## ELMO domain-containing protein 3 (I79_012884) in Cricetulus griseus [G3HPZ6]

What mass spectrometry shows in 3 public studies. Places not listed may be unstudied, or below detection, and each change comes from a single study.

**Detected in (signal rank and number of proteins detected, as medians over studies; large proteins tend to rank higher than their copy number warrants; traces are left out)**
- CHO-K1GS cells — #1600 of 4700 (1 study)
- CHO-K1 cells — #1800 of 4400 (3 studies, 1300 to 2400)

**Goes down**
- stationary phase (168 h) vs exponential growth phase (96 h) [non-antibody-producing CHO-K1GS cells grown in shake-flask culture]: 2x (n=4)